Title: ricR, Copper-sensing transcriptional repressor RicR, Mycobacterium tuberculosis

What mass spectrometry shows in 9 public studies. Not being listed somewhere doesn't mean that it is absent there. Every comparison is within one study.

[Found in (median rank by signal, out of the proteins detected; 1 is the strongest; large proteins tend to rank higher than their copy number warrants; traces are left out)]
- cultured cells	#700 of 2100 (8 studies, middle half 540 to 860)

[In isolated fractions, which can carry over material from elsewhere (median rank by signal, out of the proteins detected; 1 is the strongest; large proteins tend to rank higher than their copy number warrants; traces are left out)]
- cultured cells, culture medium	#150 of 780 (1 study)

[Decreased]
- acid stress pH 4.5 vs pH 6.5 [culture filtrate of Mycobacterium tuberculosis clinical isolate S169 cultures]: 3.4× (n=3)